## Proteins of the male zebrafish gastrointestinal tract (1 to 188 of 1693)

The whole gastrointestinal tract was dissected from adult male zebrafish and profiled by label-free shotgun proteomics. Zebrafish have no stomach, and their exocrine pancreatic tissue is spread along the gut rather than forming a compact organ, so a gut dissection also carries pancreatic secretory tissue. The study aimed to describe sex differences in digestion, absorption and drug metabolism.

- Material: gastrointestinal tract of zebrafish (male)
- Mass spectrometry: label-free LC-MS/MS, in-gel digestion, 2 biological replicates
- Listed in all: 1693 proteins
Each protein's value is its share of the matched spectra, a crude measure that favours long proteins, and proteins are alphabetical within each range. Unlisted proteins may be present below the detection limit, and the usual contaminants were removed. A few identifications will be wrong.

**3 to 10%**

| symbol | protein |
| --- | --- |
| si | Sucrase-isomaltase, intestinal |

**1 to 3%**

| symbol | name |
| --- | --- |
| amy2a | Alpha-amylase |
| ela3l | Elastase 3 like isoform X1 |
| serpinb1 | Leukocyte elastase inhibitor isoform X1 |

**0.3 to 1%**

| gene name | protein |
| --- | --- |
| amy2al2 | Alpha-amylase |
| anxa4 | Annexin A4 isoform X1 |
| aoc2 | Amine oxidase |
| apoa1b | Apolipoprotein A-Ib |
| apobb.1 | Apolipoprotein Bb, tandem duplicate 1 isoform X1 |
| c6ast3 | Metalloendopeptidase |
| chia.1 | chitinase |
| chia.3 | chitinase |
| col12a1a | Collagen alpha-1(XII) chain |
| cp | ferroxidase |
| cpa1 | Carboxypeptidase A1 |
| cpb1 | Carboxypeptidase B |
| ctrb.1 | chymotrypsin |
| cubn | Cubilin |
| dpep1 | Dipeptidase |
| ela2l | pancreatic elastase II |
| fbn1 | Fibrillin-1 |
| gaa2 | Lysosomal alpha-glucosidase isoform X2 |
| gapdh | Glyceraldehyde-3-phosphate dehydrogenase |
| gapdh-2 | Glyceraldehyde-3-phosphate dehydrogenase 2 |
| hephl1a | ferroxidase |
| hexb | Beta-hexosaminidase |
| lct | Lactase/phlorizin hydrolase isoform X1 |
| LOC100535278 | Collagen alpha-6(VI) chain isoform X1 |
| LOC100536156 | Venom phosphodiesterase CdcPDE |
| LOC100537272 | C-type mannose receptor 2 isoform X1 |
| lrp2b | Low-density lipoprotein receptor-related protein 2 |
| man2b1 | Alpha-mannosidase |
| muc2.1 | Mucin-5B |
| myh11a | Myosin-11a isoform X1 |
| naaladl1 | Aminopeptidase NAALADL1 |
| prss59.2 | Serine protease 59, tandem duplicate 2 isoform X1 |
| pter | N-acetyltaurine hydrolase |
| rgn | Regucalcin |
| sb:cb283 | Uncharacterized protein LOC767682 |
| serpina1 | Alpha-1-antitrypsin precursor |
| serpinb14 | Serpin B6 |
| serpinb1l3 | Serpin B6 |
| si:dkey-224e22.2 | Beta-galactosidase |
| sod1 | Superoxide dismutase [Cu-Zn] |
| txnrd3 | thioredoxin-disulfide reductase (NADPH) |
| xdh | Xanthine dehydrogenase/oxidase |
| zanl | Zonadhesin, like isoform X1 |

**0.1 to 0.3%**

| gene name | protein name |
| --- | --- |
| abat | 4-aminobutyrate aminotransferase, mitochondrial isoform X1 |
| acadl | Long-chain specific acyl-CoA dehydrogenase, mitochondrial |
| ace2 | Angiotensin-converting enzyme |
| aco2 | Aconitate hydratase, mitochondrial |
| acsl1b | Long-chain-fatty-acid--CoA ligase |
| acta1a | Acta1a protein |
| acy1 | Aminoacylase-1 isoform X1 |
| adh8b | Alcohol dehydrogenase 8b isoform X1 |
| agmat | Agmatinase, mitochondrial |
| alad | Delta-aminolevulinic acid dehydratase |
| aldh3a2a | Aldehyde dehydrogenase family 3 member A2a isoform X1 |
| alpi.2 | Intestinal-type alkaline phosphatase isoform X1 |
| anpepb.1 | Aminopeptidase |
| anxa11a | Annexin |
| anxa11b | Annexin |
| aox6 | Aldehyde oxidase 6 |
| ap1b1 | AP complex subunit beta |
| ap2a1 | AP-2 complex subunit alpha |
| apoa1a | Apolipoprotein A-Ia |
| apoa2 | Apolipoprotein A-II |
| apoba | Apolipoprotein B-100 |
| asah2 | Neutral ceramidase |
| atp1a1a.1 | Sodium/potassium-transporting ATPase subunit alpha |
| atp5f1b | ATP synthase subunit beta |
| calr3a | Calreticulin |
| cand1 | Cullin-associated NEDD8-dissociated protein 1 |
| cbr1l | carbonyl reductase (NADPH) |
| cct7 | T-complex protein 1 subunit eta |
| cela1.3 | pancreatic elastase |
| cela1.5 | pancreatic elastase |
| ces2b | Uncharacterized protein ces2b |
| chia.2 | chitinase |
| chia.6 | chitinase |
| cltca | Clathrin heavy chain |
| cndp2 | Cytosolic non-specific dipeptidase isoform X1 |
| col12a1b | Collagen alpha-1(XII) chain |
| col6a1 | Collagen alpha-1(VI) chain |
| col6a3 | Uncharacterized protein col6a3 isoform X1 |
| copb1 | Coatomer subunit beta |
| copg2 | Coatomer subunit gamma-2 |
| cpa4 | Carboxypeptidase A4 |
| cse1l | Exportin-2 |
| ctrb.3 | chymotrypsin |
| ctrl | chymotrypsin |
| ctsa | Carboxypeptidase |
| ctsh | Pro-cathepsin H |
| ctsl.1 | Cathepsin L.1 isoform X1 |
| cyp46a1.1 | Cholesterol 24-hydroxylase |
| dync1h1 | Cytoplasmic dynein 1 heavy chain 1 |
| eef1a | Elongation factor 1-alpha |
| eef2b | Elongation factor 2b |
| ehd1a | EH domain-containing protein 1 |
| eif4a3 | Eukaryotic initiation factor 4A-III |
| ela2 | pancreatic elastase II |
| fgg | Fgg protein |
| flna | Filamin-A isoform X1 |
| fthl27 | Ferritin |
| galc | Galactocerebrosidase |
| gcn1 | Stalled ribosome sensor GCN1 |
| glb1l | Beta-galactosidase-1-like protein precursor |
| glo1 | Lactoylglutathione lyase |
| gnsb | N-acetylglucosamine-6-sulfatase |
| got2a | Aspartate aminotransferase, mitochondrial |
| gstp1.2 | Glutathione S-transferase |
| hbaa1 | Hemoglobin subunit alpha |
| hbba2 | Hemoglobin, beta adult 2 |
| hexa | Beta-hexosaminidase |
| hist2h2l | Histone H2B 3 |
| hpx | Hemopexin |
| hsp90ab1 | Heat shock protein HSP 90-beta |
| hsp90b1 | Endoplasmin |
| hspa8 | Heat shock cognate 71 kDa protein |
| hspg2 | Basement membrane-specific heparan sulfate proteoglycan core protein isoform X1 |
| itga1 | Integrin alpha-1 isoform X1 |
| itgb1b | Integrin beta |
| itln1 | Intelectin-1 isoform X1 |
| lama4 | Laminin alpha 4 |
| lamb2l | Laminin subunit beta-1 isoform X1 |
| lamc1 | Laminin subunit gamma-1 |
| lcp1 | Plastin-2 |
| LOC101886774 | Prolyl endopeptidase isoform X1 |
| LOC110437898 | Fibronectin type-III domain-containing protein |
| LOC569071 | protein-tyrosine-phosphatase |
| lrpprc | Leucine-rich PPR motif-containing protein, mitochondrial |
| mep1a.1 | Meprin A, alpha (PABA peptide hydrolase), tandem duplicate 1 isoform X1 |
| mep1a.2 | Meprin A subunit |
| mep1ba | Meprin A subunit |
| mhc2dab | Major histocompatibility complex class II DAB gene |
| mttp | Microsomal triglyceride transfer protein large subunit |
| muc13b | Mucin 13b, cell surface-associated |
| mxg | Myxovirus (Influenza virus) resistance G isoform X1 |
| myh9b | Myosin-9 isoform X1 |
| myhb | Myosin heavy chain, fast skeletal muscle |
| naga | Alpha-galactosidase |
| nccrp1 | F-box only protein 50 |
| ncstn | Nicastrin |
| ndufa8 | NADH dehydrogenase [ubiquinone] 1 alpha subcomplex subunit 8 |
| neu3.3 | Sialidase 3 (Membrane sialidase), tandem duplicate 3 isoform X1 |
| nqo1 | NAD(P)H dehydrogenase [quinone] 1 |
| oat | Ornithine aminotransferase, mitochondrial isoform X1 |
| p4hb | Protein disulfide-isomerase |
| pepd | Xaa-Pro dipeptidase |
| pgd | 6-phosphogluconate dehydrogenase, decarboxylating |
| plb1 | Phospholipase B1, membrane-associated isoform X1 |
| plbd1a | Phospholipase B-like |
| plbd2 | Phospholipase B-like |
| ppp2r1ba | Protein phosphatase 2, regulatory subunit A, beta a |
| prss1 | trypsin |
| prss59.1 | trypsin |
| psme1 | Proteasome activator complex subunit 1 |
| psme2 | Proteasome activator complex subunit 2 |
| rars1 | Arginine--tRNA ligase, cytoplasmic |
| rps15a | Small ribosomal subunit protein uS8 |
| selenbp1 | Methanethiol oxidase |
| serpinc1 | Antithrombin-III |
| si:ch211-122f10.4 | Carboxypeptidase |
| si:dkeyp-38h2.3 | Histone H4 |
| slc25a5 | ADP/ATP translocase |
| smpdl3b | Acid sphingomyelinase-like phosphodiesterase |
| susd2 | Sushi domain-containing protein 2 isoform X1 |
| taldo1 | Transaldolase |
| tfa | Serotransferrin |
| tln1 | Talin-1 isoform X1 |
| tmprss15 | Enteropeptidase |
| tnca | Tenascin isoform X1 |
| tpp1 | Tripeptidyl-peptidase 1 |
| treh | Trehalase |
| tuba8l2 | Tubulin alpha chain |
| tubb2b | Tubulin beta chain |
| uba52 | Ubiquitin-ribosomal protein eL40 fusion protein |
| vclb | Vinculin |
| vps35 | Vacuolar protein sorting-associated protein 35 |
| wu:fb23g05 | Ferritin |
| wu:fb63a08 | MAM and LDL-receptor class A domain-containing protein 1 isoform X1 |
| wu:fd14c02 | trypsin |
| xpnpep2 | X-prolyl aminopeptidase (aminopeptidase P) 2, membrane-bound |
| zgc:101699 | Uncharacterized protein isoform X1 |
| zgc:154142 | Uncharacterized protein LOC555481 |
| zgc:174259 | Thyroxine-binding globulin |
| zgc:77739 | UPF0462 protein C4orf33 homolog |
| zgc:85789 | Ester hydrolase C11orf54 homolog |

Sucrase-isomaltase leads the list, and other brush-border hydrolases include lactase, intestinal alkaline phosphatase and dipeptidase, together with the endocytic receptors cubilin and LRP2. Pancreatic digestive enzymes such as elastases, chymotrypsin, carboxypeptidases A1 and B, and alpha-amylase rank high, as do acidic chitinases that break down chitin in the diet. Smooth-muscle myosin and collagens reflect the gut wall.